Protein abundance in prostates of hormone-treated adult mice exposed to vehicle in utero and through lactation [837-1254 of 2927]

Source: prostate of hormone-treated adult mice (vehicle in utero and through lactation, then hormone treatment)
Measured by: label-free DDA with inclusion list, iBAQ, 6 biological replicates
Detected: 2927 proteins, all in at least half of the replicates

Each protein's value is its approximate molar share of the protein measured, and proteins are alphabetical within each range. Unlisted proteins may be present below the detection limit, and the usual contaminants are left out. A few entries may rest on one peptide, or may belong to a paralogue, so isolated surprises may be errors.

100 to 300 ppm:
Isobutyryl-CoA dehydrogenase, mitochondrial (Acad8)
Alpha-actinin-2 (Actn2)
Alpha-actinin-3 (Actn3)
Alpha-centractin (Actr1a)
Delta-aminolevulinic acid dehydratase (Alad)
Aldehyde dehydrogenase family 3 member A2 (Aldh3a2)
THO complex subunit 4 (Alyref)
Annexin A11 (Anxa11)
Amine oxidase [copper-containing] 3 (Aoc3)
Actin-related protein 2/3 complex subunit 3 (Arpc3)
Actin-related protein 2/3 complex subunit 5 (Arpc5)
Branched-chain-amino-acid aminotransferase, mitochondrial (Bcat2)
Complement C5 (C5)
Cullin-associated NEDD8-dissociated protein 1 (Cand1)
Calpain-1 catalytic subunit (Capn1)
Caveolae-associated protein 3 (Cavin3)
Hsp90 co-chaperone Cdc37 (Cdc37)
Cell adhesion molecule CEACAM1 (Ceacam1)
Calcineurin B homologous protein 1 (Chp1)
Creatine kinase S-type, mitochondrial (Ckmt2)
Collagen alpha-1(I) chain (Col1a1)
Catechol O-methyltransferase (Comt)
Coronin-1C (Coro1c)
Cysteine-rich protein 2 (Crip2)
Cathepsin E (Ctse)
ATP-dependent RNA helicase DDX3X (Ddx3x)
Dihydropyrimidinase-related protein 2 (Dpysl2)
Dual specificity protein phosphatase 3 (Dusp3)
Cytoplasmic dynein 1 heavy chain 1 (Dync1h1)
Dynein light chain roadblock-type 1 (Dynlrb1)
EH domain-containing protein 4 (Ehd4)
Eukaryotic translation initiation factor 2 subunit 1 (Eif2s1)
Eukaryotic translation initiation factor 3 subunit K (Eif3k)
Electron transfer flavoprotein-ubiquinone oxidoreductase, mitochondrial (Etfdh)
Coagulation factor XIII A chain (F13a1)
Phenylalanine--tRNA ligase alpha subunit (Farsa)
Phenylalanine--tRNA ligase beta subunit (Farsb)
Fermitin family homolog 2 (Fermt2)
Filamin-C (Flnc)
RNA-binding protein FUS (Fus)
Glycine--tRNA ligase (Gars1)
Beta-galactosidase (Glb1)
Glutaredoxin-3 (Glrx3)
Glia maturation factor beta (Gmfb)
Glycerol-3-phosphate dehydrogenase, mitochondrial (Gpd2)
Glutathione S-transferase Mu 5 (Gstm5)
Hepatoma-derived growth factor (Hdgf)
Basement membrane-specific heparan sulfate proteoglycan core protein (Hspg2)
Lysine--tRNA ligase (Kars1)
Far upstream element-binding protein 2 (Khsrp)
Importin subunit beta-1 (Kpnb1)
Laminin subunit beta-2 (Lamb2)
Laminin subunit gamma-1 (Lamc1)
Lysosome-associated membrane glycoprotein 2 (Lamp2)
Neutrophil gelatinase-associated lipocalin (Lcn2)
LIM domain-binding protein 3 (Ldb3)
Dolichyl-diphosphooligosaccharide--protein glycosyltransferase subunit MAGT1 (Magt1)
Microtubule-associated protein RP/EB family member 1 (Mapre1)
NADP-dependent malic enzyme (Me1)
Mitochondrial pyruvate carrier 1 (Mpc1)
Mannose-P-dolichol utilization defect 1 protein (Mpdu1)
Myelin protein P0 (Mpz)
Myosin-14 (Myh14)
Myosin-8 (Myh8)
Unconventional myosin-Ic (Myo1c)
NAD(P)H-hydrate epimerase (Naxe)
NADH dehydrogenase [ubiquinone] 1 alpha subcomplex subunit 10, mitochondrial (Ndufa10)
NADH dehydrogenase [ubiquinone] iron-sulfur protein 3, mitochondrial (Ndufs3)
NADH dehydrogenase [ubiquinone] iron-sulfur protein 4, mitochondrial (Ndufs4)
NADH dehydrogenase [ubiquinone] flavoprotein 2, mitochondrial (Ndufv2)
Ubiquitin-like protein NEDD8 (Nedd8)
Na(+)/H(+) exchange regulatory cofactor NHE-RF1 (Nherf1)
Protein Niban 1 (Niban1)
Nidogen-1 (Nid1)
Ubiquitin thioesterase OTUB1 (Otub1)
Ig heavy chain V region AC38 205.12 (P06330)
PDZ and LIM domain protein 7 (Pdlim7)
Glycerol-3-phosphate phosphatase (Pgp)
Phosphatidylinositol transfer protein alpha isoform (Pitpna)
Proteolipid protein 2 (Plp2)
Plastin-3 (Pls3)
Serine/threonine-protein phosphatase 2A catalytic subunit alpha isoform (Ppp2ca)
Palmitoyl-protein thioesterase 1 (Ppt1)
Prominin-2 (Prom2)
Ribose-phosphate pyrophosphokinase 1 (Prps1)
Protein PRRC1 (Prrc1)
26S proteasome regulatory subunit 4 (Psmc1)
26S proteasome regulatory subunit 10B (Psmc6)
26S proteasome non-ATPase regulatory subunit 11 (Psmd11)
26S proteasome non-ATPase regulatory subunit 12 (Psmd12)
26S proteasome non-ATPase regulatory subunit 3 (Psmd3)
26S proteasome non-ATPase regulatory subunit 4 (Psmd4)
Proteasome activator complex subunit 2 (Psme2)
Prostaglandin G/H synthase 2 (Ptgs2)
Glutamine--tRNA ligase (Qars1)
Ras-related protein Rab-14 (Rab14)
Ras-related protein Rab-18 (Rab18)
Prenylated Rab acceptor protein 1 (Rabac1)
RNA binding motif protein, X-linked-like-1 (Rbmxl1)
E3 ubiquitin-protein ligase RBX1 (Rbx1)
RNA-splicing ligase RtcB homolog (Rtcb)
Protein S100-A13 (S100a13)
SAP domain-containing ribonucleoprotein (Sarnp)
Stromal cell-derived factor 2-like protein 1 (Sdf2l1)
SEC23-interacting protein (Sec23ip)
Septin-2 (Septin2)
Septin-7 (Septin7)
Alpha-1-antitrypsin 1-5 (Serpina1e)
Nucleotide exchange factor SIL1 (Sil1)
Mitochondrial carnitine/acylcarnitine carrier protein (Slc25a20)
Zinc transporter SLC39A7 (Slc39a7)
Small integral membrane protein 1 (Smim1)
Synaptosomal-associated protein 23 (Snap23)
Small nuclear ribonucleoprotein F (Snrpf)
Serine/arginine-rich splicing factor 4 (Srsf4)
Single-stranded DNA-binding protein, mitochondrial (Ssbp1)
Dolichyl-diphosphooligosaccharide--protein glycosyltransferase subunit STT3B (Stt3b)
Succinate--CoA ligase [GDP-forming] subunit beta, mitochondrial (Suclg2)
Heterogeneous nuclear ribonucleoprotein Q (Syncrip)
Synaptopodin-2 (Synpo2)
Tetratricopeptide repeat protein 38 (Ttc38)
Ubiquilin-2 (Ubqln2)
Ubiquitin-fold modifier-conjugating enzyme 1 (Ufc1)
Vacuolar protein sorting-associated protein 29 (Vps29)
Y-box-binding protein 1 (Ybx1)

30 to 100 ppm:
ATP-binding cassette sub-family E member 1 (Abce1)
Broad substrate specificity ATP-binding cassette transporter ABCG2 (Abcg2)
Histo-blood group ABO system transferase (Abo)
Costars family protein ABRACL (Abracl)
3-ketoacyl-CoA thiolase A, peroxisomal (Acaa1a)
Short/branched chain specific acyl-CoA dehydrogenase, mitochondrial (Acadsb)
Acetyl-CoA acetyltransferase, cytosolic (Acat2)
Acyl-CoA-binding domain-containing protein 5 (Acbd5)
Angiotensin-converting enzyme (Ace)
Medium-chain acyl-CoA ligase ACSF2, mitochondrial (Acsf2)
Acylphosphatase-1 (Acyp1)
Alpha-adducin (Add1)
Gamma-adducin (Add3)
Adiponectin (Adipoq)
Adenosine kinase (Adk)
Apoptosis-inducing factor 1, mitochondrial (Aifm1)
Aminoacyl tRNA synthase complex-interacting multifunctional protein 2 (Aimp2)
Aflatoxin B1 aldehyde reductase member 2 (Akr7a2)
AP-2 complex subunit mu (Ap2m1)
DNA repair nuclease/redox regulator APEX1 (Apex1)
Adipocyte plasma membrane-associated protein (Apmap)
Apolipoprotein C-III (Apoc3)
Beta-2-glycoprotein 1 (Apoh)
ADP-ribosylation factor GTPase-activating protein 3 (Arfgap3)
Rho GTPase-activating protein 1 (Arhgap1)
ADP-ribosylation factor-like protein 6-interacting protein 1 (Arl6ip1)
cAMP-regulated phosphoprotein 19 (Arpp19)
Acid ceramidase (Asah1)
Asporin (Aspn)
Bifunctional purine biosynthesis protein ATIC (Atic)
Atlastin-3 (Atl3)
Sodium/potassium-transporting ATPase subunit beta-3 (Atp1b3)
Plasma membrane calcium-transporting ATPase 4 (Atp2b4)
V-type proton ATPase catalytic subunit A (Atp6v1a)
V-type proton ATPase subunit B, brain isoform (Atp6v1b2)
BAG family molecular chaperone regulator 3 (Bag3)
Apoptosis regulator BAX (Bax)
Serine hydrolase BPHL (Bphl)
eIF5-mimic protein 2 (Bzw1)
Calcyclin-binding protein (Cacybp)
Calcium/calmodulin-dependent protein kinase type II subunit gamma (Camk2g)
F-actin-capping protein subunit alpha-1 (Capza1)
Catalase (Cat)
Caveolae-associated protein 2 (Cavin2)
Cadherin-1 (Cdh1)
CDP-diacylglycerol--inositol 3-phosphatidyltransferase (Cdipt)
MICOS complex subunit Mic19 (Chchd3)
Chitinase domain-containing protein 1 (Chid1)
Charged multivesicular body protein 1a (Chmp1a)
Charged multivesicular body protein 1B1 (Chmp1b1)
CDGSH iron-sulfur domain-containing protein 2 (Cisd2)
Claudin-3 (Cldn3)
Clathrin interactor 1 (Clint1)
ATP-dependent Clp protease proteolytic subunit, mitochondrial (Clpp)
N-acylneuraminate cytidylyltransferase (Cmas)
Collagen alpha-2(I) chain (Col1a2)
COP9 signalosome complex subunit 3 (Cops3)
COP9 signalosome complex subunit 4 (Cops4)
Coatomer subunit zeta-2 (Copz2)
Ubiquinone biosynthesis protein COQ9, mitochondrial (Coq9)
Coronin-1B (Coro1b)
Ceruloplasmin (Cp)
Cellular retinoic acid-binding protein 1 (Crabp1)
Alpha-crystallin B chain (Cryab)
Cysteine sulfinic acid decarboxylase (Csad)
Cathepsin Z (Ctsz)
Src substrate cortactin (Cttn)
Cullin-2 (Cul2)
Cytochrome b5 type B (Cyb5b)
Cysteine-rich and transmembrane domain-containing protein 1 (Cystm1)
Putative hydrolase DDAH2 (Ddah2)
Dehydrogenase/reductase SDR family member 1 (Dhrs1)
DnaJ homolog subfamily A member 2 (Dnaja2)
Dipeptidyl peptidase 3 (Dpp3)
Delta(3,5)-Delta(2,4)-dienoyl-CoA isomerase, mitochondrial (Ech1)
EF-hand domain-containing protein D2 (Efhd2)
Pro-epidermal growth factor (Egf)
EH domain-containing protein 1 (Ehd1)
Eukaryotic translation initiation factor 1 (Eif1)
Eukaryotic translation initiation factor 1A (Eif1a)
Eukaryotic translation initiation factor 3 subunit A (Eif3a)
Eukaryotic translation initiation factor 3 subunit I (Eif3i)
Eukaryotic initiation factor 4A-II (Eif4a2)
Eukaryotic translation initiation factor 6 (Eif6)
ELAV-like protein 1 (Elavl1)
Ectonucleoside triphosphate diphosphohydrolase 2 (Entpd2)
Endoplasmic reticulum-Golgi intermediate compartment protein 3 (Ergic3)
Eukaryotic peptide chain release factor subunit 1 (Etf1)
RNA-binding protein EWS (Ewsr1)
Protein FAM3C (Fam3c)
Fibulin-5 (Fbln5)
Fibrillin-1 (Fbn1)
Filamin-B (Flnb)
Phospholemman (Fxyd1)
Glutamate--cysteine ligase regulatory subunit (Gclm)
Glutamine--fructose-6-phosphate aminotransferase [isomerizing] 1 (Gfpt1)
GDP-L-fucose synthase (Gfus)
Glutathione hydrolase 1 proenzyme (Ggt1)
Glutaredoxin-1 (Glrx)
Glutaredoxin-related protein 5, mitochondrial (Glrx5)
Guanine nucleotide-binding protein G(i) subunit alpha-3 (Gnai3)
Guanine nucleotide-binding protein G(o) subunit alpha (Gnao1)
Guanine nucleotide-binding protein G(q) subunit alpha (Gnaq)
Guanine nucleotide-binding protein G(s) subunit alpha isoforms short (Gnas)
Golgi SNAP receptor complex member 2 (Gosr2)
Glutathione peroxidase 1 (Gpx1)
Phospholipid hydroperoxide glutathione peroxidase GPX4 (Gpx4)
Eukaryotic peptide chain release factor GTP-binding subunit ERF3A (Gspt1)
Glutathione S-transferase kappa 1 (Gstk1)
H-2 class I histocompatibility antigen, K-B alpha chain (H2-K1)
Hydroxyacylglutathione hydrolase, mitochondrial (Hagh)
Histidine--tRNA ligase, cytoplasmic (Hars1)
3-hydroxyisobutyryl-CoA hydrolase, mitochondrial (Hibch)
Hexokinase-1 (Hk1)
Signal peptide peptidase (Hm13)
Heterogeneous nuclear ribonucleoprotein H2 (Hnrnph2)
Hypoxanthine-guanine phosphoribosyltransferase (Hprt1)
(3R)-3-hydroxyacyl-CoA dehydrogenase (Hsd17b8)
Heat shock-related 70 kDa protein 2 (Hspa2)
Heat shock protein beta-8 (Hspb8)
Hydrocephalus-inducing protein (Hydin)
Insulin-degrading enzyme (Ide)
Isocitrate dehydrogenase [NAD] subunit gamma 1, mitochondrial (Idh3g)
Interferon-induced transmembrane protein 2 (Ifitm2)
Immunoglobulin kappa chain variable 6-17 (Igkv6-17)
Interleukin enhancer-binding factor 2 (Ilf2)
Ras GTPase-activating-like protein IQGAP1 (Iqgap1)
Isochorismatase domain-containing protein 1 (Isoc1)
IST1 homolog (Ist1)
Katanin p60 ATPase-containing subunit A-like 2 (Katnal2)
KH domain-containing, RNA-binding, signal transduction-associated protein 1 (Khdrbs1)
Dolichyl-diphosphooligosaccharide--protein glycosyltransferase subunit KCP2 (Krtcap2)
Kynurenine--oxoglutarate transaminase 1 (Kyat1)
Lysosome-associated membrane glycoprotein 1 (Lamp1)
Protein LEG1 homolog (Leg1)
Leiomodin-1 (Lmod1)
U6 snRNA-associated Sm-like protein LSm3 (Lsm3)
Lymphocyte antigen 6A-2/6E-1 (Ly6a)
Lymphocyte antigen 6E (Ly6e)
Acyl-protein thioesterase 1 (Lypla1)
Protein MAL2 (Mal2)
Alpha-mannosidase 2 (Man2a1)
Mitogen-activated protein kinase 1 (Mapk1)
S-adenosylmethionine synthase isoform type-2 (Mat2a)
Methylcrotonoyl-CoA carboxylase beta chain, mitochondrial (Mccc2)
Malignant T-cell-amplified sequence 1 (Mcts1)
Microfibrillar-associated protein 5 (Mfap5)
Methylmalonyl-CoA mutase, mitochondrial (Mmut)
Mitochondrial pyruvate carrier 2 (Mpc2)
Mannose-6-phosphate isomerase (Mpi)
Large ribosomal subunit protein bL12m (Mrpl12)
C-1-tetrahydrofolate synthase, cytoplasmic (Mthfd1)
Major urinary protein 20 (Mup20)
Major vault protein (Mvp)
Myozenin-1 (Myoz1)
Nicotinamide phosphoribosyltransferase (Nampt)
Nucleosome assembly protein 1-like 4 (Nap1l4)
NADH dehydrogenase [ubiquinone] 1 alpha subcomplex subunit 5 (Ndufa5)
NADH dehydrogenase [ubiquinone] 1 alpha subcomplex subunit 9, mitochondrial (Ndufa9)
NADH dehydrogenase [ubiquinone] 1 beta subcomplex subunit 1 (Ndufb1)
NADH dehydrogenase [ubiquinone] 1 beta subcomplex subunit 5, mitochondrial (Ndufb5)
NADH dehydrogenase [ubiquinone] 1 beta subcomplex subunit 7 (Ndufb7)
NADH dehydrogenase [ubiquinone] 1 beta subcomplex subunit 9 (Ndufb9)
NADH dehydrogenase [ubiquinone] iron-sulfur protein 2, mitochondrial (Ndufs2)
NADH dehydrogenase [ubiquinone] iron-sulfur protein 5 (Ndufs5)
NADH dehydrogenase [ubiquinone] iron-sulfur protein 7, mitochondrial (Ndufs7)
NADH dehydrogenase [ubiquinone] iron-sulfur protein 8, mitochondrial (Ndufs8)
Protein NipSnap homolog 2 (Nipsnap2)
Non-POU domain-containing octamer-binding protein (Nono)
Puromycin-sensitive aminopeptidase (Npepps)
NSFL1 cofactor p47 (Nsfl1c)
Nuclear ubiquitous casein and cyclin-dependent kinase substrate 1 (Nucks1)
ADP-sugar pyrophosphatase (Nudt5)
Obg-like ATPase 1 (Ola1)
Ig kappa chain V-II region 26-10 (P01631)
Platelet-activating factor acetylhydrolase IB subunit beta (Pafah1b1)
Bifunctional phosphoribosylaminoimidazole carboxylase/phosphoribosylaminoimidazole succinocarboxamide synthetase (Paics)
Serine/threonine-protein kinase PAK 2 (Pak2)
Palladin (Palld)
PRKC apoptosis WT1 regulator protein (Pawr)
Pterin-4-alpha-carbinolamine dehydratase (Pcbd1)
Propionyl-CoA carboxylase alpha chain, mitochondrial (Pcca)
Propionyl-CoA carboxylase beta chain, mitochondrial (Pccb)
Prenylcysteine oxidase 1 (Pcyox1)
28 kDa heat- and acid-stable phosphoprotein (Pdap1)
PDZ and LIM domain protein 1 (Pdlim1)
PDZ and LIM domain protein 5 (Pdlim5)
Pyridoxal-dependent decarboxylase domain-containing protein 1 (Pdxdc1)
Pyridoxal kinase (Pdxk)
Prefoldin subunit 5 (Pfdn5)
Phosphoacetylglucosamine mutase (Pgm3)
Membrane-associated progesterone receptor component 2 (Pgrmc2)
Urokinase-type plasminogen activator (Plau)
Plectin (Plec)
Placenta-expressed transcript 1 protein (Plet1)
Perilipin-4 (Plin4)
NADPH--cytochrome P450 reductase (Por)
Protein phosphatase 3 catalytic subunit alpha (Ppp3ca)
cAMP-dependent protein kinase type I-alpha regulatory subunit (Prkar1a)
cAMP-dependent protein kinase type II-alpha regulatory subunit (Prkar2a)
Protein arginine N-methyltransferase 1 (Prmt1)
Pre-mRNA-processing factor 19 (Prpf19)
Peripherin (Prph)
Phosphoserine aminotransferase (Psat1)
26S proteasome regulatory subunit 6A (Psmc3)
26S proteasome regulatory subunit 6B (Psmc4)
26S proteasome non-ATPase regulatory subunit 1 (Psmd1)
26S proteasome non-ATPase regulatory subunit 2 (Psmd2)
26S proteasome non-ATPase regulatory subunit 5 (Psmd5)
26S proteasome non-ATPase regulatory subunit 6 (Psmd6)
26S proteasome non-ATPase regulatory subunit 7 (Psmd7)
26S proteasome non-ATPase regulatory subunit 8 (Psmd8)
26S proteasome non-ATPase regulatory subunit 9 (Psmd9)
Prostaglandin reductase 2 (Ptgr2)
Prostaglandin reductase-3 (Ptgr3)
Serine/threonine-protein phosphatase 2A activator (Ptpa)
Pyrroline-5-carboxylate reductase 3 (Pycr3)
Ras-related protein Rab-3D (Rab3d)
Ras-related protein Rab-8A (Rab8a)
Ras-related protein Ral-A (Rala)
Ras-related protein Ral-B (Ralb)
Ras-related protein Rap-1A (Rap1a)
Histone-binding protein RBBP7 (Rbbp7)
RNA-binding protein 3 (Rbm3)
Retinol-binding protein 1 (Rbp1)
Aminopeptidase B (Rnpep)
Small ribosomal subunit protein uS19 (Rps15)
Ras-related protein R-Ras (Rras)
Ras suppressor protein 1 (Rsu1)
RuvB-like 1 (Ruvbl1)
Deoxynucleoside triphosphate triphosphohydrolase SAMHD1 (Samhd1)
Secretory carrier-associated membrane protein 1 (Scamp1)
Sec1 family domain-containing protein 1 (Scfd1)
Scinderin (Scin)
Signal peptidase complex catalytic subunit SEC11C (Sec11c)
Protein transport protein Sec23A (Sec23a)
Alpha-1-antitrypsin 1-6 (Serpina1f)
Sideroflexin-1 (Sfxn1)
Sideroflexin-3 (Sfxn3)
Serine hydroxymethyltransferase, mitochondrial (Shmt2)
Neutral amino acid transporter B(0) (Slc1a5)
Electrogenic aspartate/glutamate antiporter SLC25A12, mitochondrial (Slc25a12)
Sarcolemmal membrane-associated protein (Slmap)
U1 small nuclear ribonucleoprotein 70 kDa (Snrnp70)
U1 small nuclear ribonucleoprotein A (Snrpa)
U1 small nuclear ribonucleoprotein C (Snrpc)
Sorting nexin-2 (Snx2)
Sorbin and SH3 domain-containing protein 1 (Sorbs1)
Sorbin and SH3 domain-containing protein 2 (Sorbs2)
Sulfide:quinone oxidoreductase, mitochondrial (Sqor)
Signal recognition particle subunit SRP54 (Srp54)
Signal recognition particle subunit SRP68 (Srp68)
Signal recognition particle 9 kDa protein (Srp9)
Signal recognition particle receptor subunit beta (Srprb)
Serine/arginine-rich splicing factor 3 (Srsf3)
Lupus La protein homolog (Ssb)
Serine-threonine kinase receptor-associated protein (Strap)
Sulfite oxidase, mitochondrial (Suox)
Synaptogyrin-2 (Syngr2)
Threonine--tRNA ligase 1, cytoplasmic (Tars1)
Tubulin-specific chaperone A (Tbca)
Transducin beta-like protein 2 (Tbl2)
Testin (Tes)
Thy-1 membrane glycoprotein (Thy1)
Transmembrane 9 superfamily member 2 (Tm9sf2)
Transmembrane 9 superfamily member 3 (Tm9sf3)
Translation machinery-associated protein 7 (Tma7)
Transmembrane emp24 domain-containing protein 5 (Tmed5)
Transmembrane protein 205 (Tmem205)
Tropomodulin-3 (Tmod3)
Lamina-associated polypeptide 2, isoforms beta/delta/epsilon/gamma (Tmpo)
Mitochondrial import receptor subunit TOM22 homolog (Tomm22)
Mitochondrial import receptor subunit TOM40 homolog (Tomm40)
Transformer-2 protein homolog beta (Tra2b)
Transcription intermediary factor 1-beta (Trim28)
Translin (Tsn)
Tetraspanin-8 (Tspan8)
Twinfilin-1 (Twf1)
Thioredoxin domain-containing protein 12 (Txndc12)
Splicing factor U2AF 65 kDa subunit (U2af2)
SUMO-conjugating enzyme UBC9 (Ube2i)
Ubiquitin-conjugating enzyme E2 K (Ube2k)
Ubiquitin-like protein 5 (Ubl5)
Cytochrome b-c1 complex subunit 6, mitochondrial (Uqcrh)
Ubiquitin carboxyl-terminal hydrolase 14 (Usp14)
Ubiquitin carboxyl-terminal hydrolase 5 (Usp5)
Vesicle-associated membrane protein 8 (Vamp8)
Vacuolar protein sorting-associated protein 35 (Vps35)
WW domain-binding protein 2 (Wbp2)
Xaa-Pro aminopeptidase 1 (Xpnpep1)
Tyrosine--tRNA ligase, cytoplasmic (Yars1)
Protein YIPF5 (Yipf5)
Zyxin (Zyx)